# Homo sapiens LILRA5 Leukocyte immunoglobulin-like receptor subfamily A member 5

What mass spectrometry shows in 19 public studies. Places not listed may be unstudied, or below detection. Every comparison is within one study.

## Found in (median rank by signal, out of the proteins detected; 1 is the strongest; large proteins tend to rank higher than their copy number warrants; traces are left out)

  urine: #560 of 2000 (7 studies, 330 to 980)
  neutrophils: #1700 of 5000 (1 study)
  monocytes: #2200 of 3900 (1 study)
  blood neutrophils: #2500 of 4300 (5 studies, 1800 to 2900)
  intermediate monocytes: #2800 of 4100 (1 study)
  iPSC-derived macrophages: #5300 of 9100 (1 study)
  peripheral blood mononuclear cells: #4500 of 6600 (1 study)

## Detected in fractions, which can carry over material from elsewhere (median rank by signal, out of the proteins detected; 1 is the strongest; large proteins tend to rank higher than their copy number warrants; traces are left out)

  monocytes, cell surface: #130 of 500 (1 study)

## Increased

  LPS (24 h) vs unstimulated [human iPSC-derived macrophages (KOLF2 line) differentiated in culture]: 3.5x (n=3)
  Crohn's disease vs healthy controls [urine of human adults]: 3x (n=50)

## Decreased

  CKD stage 3 vs healthy controls [urine of adult people]: 3.7x (n=6)
  CKD stage 5 vs healthy controls [urine of adult people]: 10x (n=6)
  CKD stage 5 vs CKD stage 1 [urine of adult people]: 6.1x (n=9)
  recipients 4 weeks after transplantation vs donors before transplantation [urine of people in living kidney transplantation]: 3.2x (n=23)